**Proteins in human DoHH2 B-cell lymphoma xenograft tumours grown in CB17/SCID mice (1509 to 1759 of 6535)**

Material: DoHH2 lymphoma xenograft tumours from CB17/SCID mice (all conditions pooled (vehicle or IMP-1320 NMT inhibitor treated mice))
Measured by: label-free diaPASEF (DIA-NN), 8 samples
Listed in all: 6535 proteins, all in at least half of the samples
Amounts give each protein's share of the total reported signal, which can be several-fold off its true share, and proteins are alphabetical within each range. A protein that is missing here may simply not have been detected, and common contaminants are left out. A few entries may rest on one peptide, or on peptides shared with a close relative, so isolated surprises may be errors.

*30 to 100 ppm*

| gene | protein name |
| --- | --- |
| AAMDC | Mth938 domain-containing protein |
| AASDHPPT | L-aminoadipate-semialdehyde dehydrogenase-phosphopantetheinyl transferase |
| ABCF1 | ATP-binding cassette sub-family F member 1 |
| ABHD14B | Putative protein-lysine deacylase ABHD14B |
| ACAA1 | 3-ketoacyl-CoA thiolase, peroxisomal |
| ACAD9 | Complex I assembly factor ACAD9, mitochondrial |
| ACIN1 | Apoptotic chromatin condensation inducer in the nucleus |
| ACOT9 | Acyl-coenzyme A thioesterase 9, mitochondrial |
| ACSF3 | Malonate--CoA ligase ACSF3, mitochondrial |
| ADD2/ADD1 | Beta-adducin |
| ADD3 | Gamma-adducin |
| AGO2 | Protein argonaute-2 |
| AHCYL1/AHCYL2 | S-adenosylhomocysteine hydrolase-like protein 1 |
| ALDOC | Fructose-bisphosphate aldolase C |
| AP2A1 | AP-2 complex subunit alpha-1 |
| AP2S1 | AP-2 complex subunit sigma |
| APOO | MICOS complex subunit MIC26 |
| ARHGAP1 | Rho GTPase-activating protein 1 |
| ARHGAP45 | Rho GTPase-activating protein 45 |
| ATP6V1H | V-type proton ATPase subunit H |
| AUH | Methylglutaconyl-CoA hydratase, mitochondrial |
| BACC1 | BPTF-associated chromatin complex component 1 |
| BICD2 | Protein bicaudal D homolog 2 |
| BRK1 | Protein BRICK1 |
| BTF3L4 | Transcription factor BTF3 homolog 4 |
| BYSL | Bystin |
| C11orf54 | Ester hydrolase C11orf54 |
| C11orf98 | Uncharacterized protein C11orf98 |
| CCNB2 | G2/mitotic-specific cyclin-B2 |
| CD2BP2 | CD2 antigen cytoplasmic tail-binding protein 2 |
| CDC123 | Translation initiation factor eIF2 assembly protein |
| CES1 | Liver carboxylesterase 1 |
| CFAP20 | Cilia- and flagella-associated protein 20 |
| CFDP1 | Craniofacial development protein 1 |
| CHAMP1 | Chromosome alignment-maintaining phosphoprotein 1 |
| CHD4 | Chromodomain-helicase-DNA-binding protein 4 |
| CHLSN | Protein cholesin |
| CHMP1A | Charged multivesicular body protein 1a |
| CHMP1B | Charged multivesicular body protein 1b |
| CIAO3/NARF | Cytosolic iron-sulfur assembly component 3 |
| CLPX | ATP-dependent clpX-like chaperone, mitochondrial |
| CMTR1 | Cap-specific mRNA (nucleoside-2'-O-)-methyltransferase 1 |
| CNP | 2',3'-cyclic-nucleotide 3'-phosphodiesterase |
| COA4 | Cytochrome c oxidase assembly factor 4 homolog, mitochondrial |
| COASY | Bifunctional coenzyme A synthase |
| COL14A1 | Collagen alpha-1(XIV) chain |
| COPA | Coatomer subunit alpha |
| COPB1 | Coatomer subunit beta |
| COPS3 | COP9 signalosome complex subunit 3 |
| CPOX | Oxygen-dependent coproporphyrinogen-III oxidase, mitochondrial |
| CRIPT | Cysteine-rich PDZ-binding protein |
| CSNK2A2 | Casein kinase II subunit alpha' |
| CTNNBL1 | Beta-catenin-like protein 1 |
| CUL1 | Cullin-1 |
| CWF19L1 | CWF19-like protein 1 |
| DAP3 | Small ribosomal subunit protein mS29 |
| DCUN1D1 | DCN1-like protein 1 |
| DDB2 | DNA damage-binding protein 2 |
| DERA | Deoxyribose-phosphate aldolase |
| DIABLO | Diablo IAP-binding mitochondrial protein |
| DNAJC7 | DnaJ homolog subfamily C member 7 |
| DNM2/DNM3/DNM1 | Dynamin-2 |
| ECI2 | Enoyl-CoA delta isomerase 2 |
| EDC4 | Enhancer of mRNA-decapping protein 4 |
| EEA1 | Early endosome antigen 1 |
| EHMT1 | Histone-lysine N-methyltransferase EHMT1 |
| EMG1 | Ribosomal RNA small subunit methyltransferase NEP1 |
| EML4 | Echinoderm microtubule-associated protein-like 4 |
| EPS15L1 | Epidermal growth factor receptor substrate 15-like 1 |
| ETFDH | Electron transfer flavoprotein-ubiquinone oxidoreductase, mitochondrial |
| EXOSC7 | Exosome complex component RRP42 |
| F13A1 | Coagulation factor XIII A chain |
| FAM76B | Protein FAM76B |
| FBL | rRNA 2'-O-methyltransferase fibrillarin |
| FLII | Protein flightless-1 homolog |
| FMC1 | Protein FMC1 homolog |
| FN1 | Fibronectin |
| FNTA | Protein farnesyltransferase/geranylgeranyltransferase type-1 subunit alpha |
| G3BP2 | Ras GTPase-activating protein-binding protein 2 |
| GADD45GIP1 | Large ribosomal subunit protein mL64 |
| GCHFR | GTP cyclohydrolase 1 feedback regulatory protein |
| GDA | Guanine deaminase |
| GGA2 | ADP-ribosylation factor-binding protein GGA2 |
| GINS4 | DNA replication complex GINS protein SLD5 |
| GLRX5 | Glutaredoxin-related protein 5, mitochondrial |
| GNAI3 | Guanine nucleotide-binding protein G(i) subunit alpha-3 |
| GNL3 | Guanine nucleotide-binding protein-like 3 |
| GOLGA3 | Golgin subfamily A member 3 |
| GPX4 | Phospholipid hydroperoxide glutathione peroxidase GPX4 |
| GRWD1 | Glutamate-rich WD repeat-containing protein 1 |
| GSTK1 | Glutathione S-transferase kappa 1 |
| GSTZ1 | Maleylacetoacetate isomerase |
| GTF2E1 | General transcription factor IIE subunit 1 |
| H1-10 | Histone H1.10 |
| HBS1L | HBS1-like protein |
| HIBCH | 3-hydroxyisobutyryl-CoA hydrolase, mitochondrial |
| HP | Haptoglobin |
| HSPA1L/HSPA1A/HSPA1B | Heat shock 70 kDa protein 1-like |
| HTATSF1 | 17S U2 SnRNP complex component HTATSF1 |
| HUWE1 | E3 ubiquitin-protein ligase HUWE1 |
| IFI44L | Interferon-induced protein 44-like |
| IFT27 | Intraflagellar transport protein 27 homolog |
| IKZF3 | Zinc finger protein Aiolos |
| IMMT | MICOS complex subunit MIC60 |
| KGD4 | Alpha-ketoglutarate dehydrogenase component 4 |
| KIF4A | Chromosome-associated kinesin KIF4A |
| KLC1 | Kinesin light chain 1 |
| KTN1 | Kinectin |
| KYAT3 | Kynurenine--oxoglutarate transaminase 3 |
| KYNU | Kynureninase |
| LACTB2 | Endoribonuclease LACTB2 |
| LBR | Delta(14)-sterol reductase LBR |
| LMNA | Prelamin-A/C |
| LRRC59 | Leucine-rich repeat-containing protein 59 |
| MAP1S | Microtubule-associated protein 1S |
| MAPK14 | Mitogen-activated protein kinase 14 |
| MARS2 | Methionine--tRNA ligase, mitochondrial |
| MCCC1 | Methylcrotonoyl-CoA carboxylase subunit alpha, mitochondrial |
| MESD | LRP chaperone MESD |
| METTL14 | N(6)-adenosine-methyltransferase non-catalytic subunit METTL14 |
| METTL3 | N(6)-adenosine-methyltransferase catalytic subunit METTL3 |
| MPHOSPH8 | M-phase phosphoprotein 8 |
| MRPL1 | Large ribosomal subunit protein uL1m |
| MRPL15 | Large ribosomal subunit protein uL15m |
| MRPL21 | Large ribosomal subunit protein bL21m |
| MRPL22 | Large ribosomal subunit protein uL22m |
| MRPL24 | Large ribosomal subunit protein uL24m |
| MRPL27 | Large ribosomal subunit protein bL27m |
| MRPL43 | Large ribosomal subunit protein mL43 |
| MRPL44 | Large ribosomal subunit protein mL44 |
| MRPL45 | Large ribosomal subunit protein mL45 |
| MRPL9 | Large ribosomal subunit protein bL9m |
| MRPS26 | Small ribosomal subunit protein mS26 |
| MRPS7 | Small ribosomal subunit protein uS7m |
| MRTO4 | mRNA turnover protein 4 homolog |
| MSI2 | RNA-binding protein Musashi homolog 2 |
| MTDH | Protein LYRIC |
| MTR | Methionine synthase |
| NAA25 | N-alpha-acetyltransferase 25, NatB auxiliary subunit |
| NAPA | Alpha-soluble NSF attachment protein |
| NCBP2 | Nuclear cap-binding protein subunit 2 |
| NCOR1 | Nuclear receptor corepressor 1 |
| NDRG3 | Protein NDRG3 |
| NDUFS2 | NADH dehydrogenase [ubiquinone] iron-sulfur protein 2, mitochondrial |
| NDUFV1 | NADH dehydrogenase [ubiquinone] flavoprotein 1, mitochondrial |
| NDUFV2 | NADH dehydrogenase [ubiquinone] flavoprotein 2, mitochondrial |
| NEMF | Ribosome quality control complex subunit NEMF |
| NFYC | Nuclear transcription factor Y subunit gamma |
| NHP2 | H/ACA ribonucleoprotein complex subunit 2 |
| NIT1 | Deaminated glutathione amidase |
| NPLOC4 | Nuclear protein localization protein 4 homolog |
| NT5C | 5'(3')-deoxyribonucleotidase, cytosolic type |
| NUBP2 | Cytosolic Fe-S cluster assembly factor NUBP2 |
| NUDT3 | Diphosphoinositol polyphosphate phosphohydrolase 1 |
| NUP205 | Nuclear pore complex protein Nup205 |
| NUP214 | Nuclear pore complex protein Nup214 |
| NUP93 | Nuclear pore complex protein Nup93 |
| NUP98 | Nuclear pore complex protein Nup98-Nup96 |
| OAT | Ornithine aminotransferase, mitochondrial |
| OSBPL9 | Oxysterol-binding protein-related protein 9 |
| OXSR1 | Serine/threonine-protein kinase OSR1 |
| PAIP2 | Polyadenylate-binding protein-interacting protein 2 |
| PDHX | Pyruvate dehydrogenase protein X component, mitochondrial |
| PIK3R1/PIK3R2/PIK3R3 | Phosphatidylinositol 3-kinase regulatory subunit alpha |
| PITRM1 | Presequence protease, mitochondrial |
| PMVK | Phosphomevalonate kinase |
| POLR1B | DNA-directed RNA polymerase I subunit RPA2 |
| POLR1D | DNA-directed RNA polymerases I and III subunit RPAC2 |
| POLR2D | DNA-directed RNA polymerase II subunit RPB4 |
| POU2F1 | POU domain, class 2, transcription factor 1 |
| PPCS | Phosphopantothenate--cysteine ligase |
| PPID | Peptidyl-prolyl cis-trans isomerase D |
| PPIE | Peptidyl-prolyl cis-trans isomerase E |
| PPM1B | Protein phosphatase 1B |
| PPP1R18 | Phostensin |
| PPP4R2 | Serine/threonine-protein phosphatase 4 regulatory subunit 2 |
| PQBP1 | Polyglutamine-binding protein 1 |
| PRIM1 | DNA primase small subunit |
| PRIM2 | DNA primase large subunit |
| PRPF3 | U4/U6 small nuclear ribonucleoprotein Prp3 |
| PSMB10 | Proteasome subunit beta type-10 |
| PSMD5 | 26S proteasome non-ATPase regulatory subunit 5 |
| PSPH | Phosphoserine phosphatase |
| PTCD3 | Small ribosomal subunit protein mS39 |
| PTPN1 | Tyrosine-protein phosphatase non-receptor type 1 |
| PYCR3 | Pyrroline-5-carboxylate reductase 3 |
| PYM1 | Partner of Y14 and mago |
| RAB2A/RAB2B | Ras-related protein Rab-2A |
| RANBP2/RGPD3/RGPD5/… | E3 SUMO-protein ligase RanBP2 |
| RAP1B | Ras-related protein Rap-1b |
| RBM4/RBM4B | RNA-binding protein 4 |
| RCN3 | Reticulocalbin-3 |
| RFC2 | Replication factor C subunit 2 |
| RMI2 | RecQ-mediated genome instability protein 2 |
| RNASEH2B | Ribonuclease H2 subunit B |
| RPL36A/RPL36AL | Large ribosomal subunit protein eL42 |
| RPS4Y1/RPS4Y2 | Small ribosomal subunit protein eS4, Y isoform 1 |
| RRAGC/RRAGD | Ras-related GTP-binding protein C |
| RTCA | RNA 3'-terminal phosphate cyclase |
| RTF2 | Replication termination factor 2 |
| S100A11 | Protein S100-A11 |
| SAFB2 | Scaffold attachment factor B2 |
| SART3 | Spliceosome associated factor 3, U4/U6 recycling protein |
| SEC23B/SEC23A | Protein transport protein Sec23B |
| SELENOO | Protein adenylyltransferase SelO, mitochondrial |
| SERF2 | Small EDRK-rich factor 2 |
| SH3KBP1 | SH3 domain-containing kinase-binding protein 1 |
| SKIC8 | Superkiller complex protein 8 |
| SLC25A1 | Tricarboxylate transport protein, mitochondrial |
| SLK | STE20-like serine/threonine-protein kinase |
| SMARCA5 | SWI/SNF-related matrix-associated actin-dependent regulator of chromatin subfamily A member 5 |
| SMARCC1 | SWI/SNF complex subunit SMARCC1 |
| SMYD5 | Protein-lysine N-trimethyltransferase SMYD5 |
| SNX3 | Sorting nexin-3 |
| SPRYD4 | SPRY domain-containing protein 4 |
| SRL | Sarcalumenin |
| SSNA1 | Microtubule nucleation factor SSNA1 |
| SSRP1 | FACT complex subunit SSRP1 |
| STK26 | Serine/threonine-protein kinase 26 |
| SUGP2 | SURP and G-patch domain-containing protein 2 |
| SUPT16H | FACT complex subunit SPT16 |
| SYPL1 | Synaptophysin-like protein 1 |
| TAGLN | Transgelin |
| TBCC | Tubulin-specific chaperone C |
| TDP2 | Tyrosyl-DNA phosphodiesterase 2 |
| THOC3 | THO complex subunit 3 |
| THUMPD3 | tRNA (guanine(6)-N(2))-methyltransferase THUMP3 |
| THYN1 | Thymocyte nuclear protein 1 |
| TIPRL | TIP41-like protein |
| TMED10 | Transmembrane emp24 domain-containing protein 10 |
| TMED8 | Protein TMED8 |
| TOP1 | DNA topoisomerase 1 |
| TOP2B/TOP2A | DNA topoisomerase 2-beta |
| TPRKB | EKC/KEOPS complex subunit TPRKB |
| TRAPPC8 | Trafficking protein particle complex subunit 8 |
| TRMT10C | tRNA methyltransferase 10 homolog C |
| TRMT5 | tRNA (guanine(37)-N(1))-methyltransferase |
| TRMT6 | tRNA (adenine(58)-N(1))-methyltransferase non-catalytic subunit TRM6 |
| TTC4 | Tetratricopeptide repeat protein 4 |
| TXLNG | Gamma-taxilin |
| UBA6 | Ubiquitin-like modifier-activating enzyme 6 |
| UBE2C | Ubiquitin-conjugating enzyme E2 C |
| UBE2E2/UBE2E3/UBE2E1 | Ubiquitin-conjugating enzyme E2 E2 |
| UBE3A | Ubiquitin-protein ligase E3A |
| USP25 | Ubiquitin carboxyl-terminal hydrolase 25 |
| USP48 | Ubiquitin carboxyl-terminal hydrolase 48 |
| VDAC3 | Non-selective voltage-gated ion channel VDAC3 |
| WASF1 | Actin-binding protein WASF1 |
| WDR82 | WD repeat-containing protein 82 |
| YTHDF1/YTHDF3/YTHDF2 | YTH domain-containing family protein 1 |
| ZKSCAN1 | Zinc finger protein with KRAB and SCAN domains 1 |